Vibrio natriegens at 20 °C: intermediate versus lowest salinity

Vibrio natriegens is a fast-growing salt-marsh bacterium being engineered as a synthetic biology chassis. Cultures grown in bioreactors at 20 °C at an intermediate salinity setting (S300) were compared with cultures at the lowest setting (S0), sampled at the first time point. Cells adapt to salt by taking up or making compatible solutes such as glycine betaine and ectoine.

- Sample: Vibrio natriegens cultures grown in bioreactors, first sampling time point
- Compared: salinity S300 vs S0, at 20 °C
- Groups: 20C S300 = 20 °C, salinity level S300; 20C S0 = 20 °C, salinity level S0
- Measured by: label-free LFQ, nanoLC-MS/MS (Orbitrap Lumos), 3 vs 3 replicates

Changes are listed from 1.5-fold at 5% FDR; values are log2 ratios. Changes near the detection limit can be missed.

Of 560 proteins compared, 1 was higher and none lower in “20C S300” than in “20C S0”.

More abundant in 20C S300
- BA894_08440 Glycine betaine ABC transporter substrate-binding protein [A0A1B1ECL1]; +4.5, 3/3 agree

The substrate-binding subunit of a glycine betaine ABC transporter rises about 22-fold; the transporter imports this osmoprotectant when external salt increases.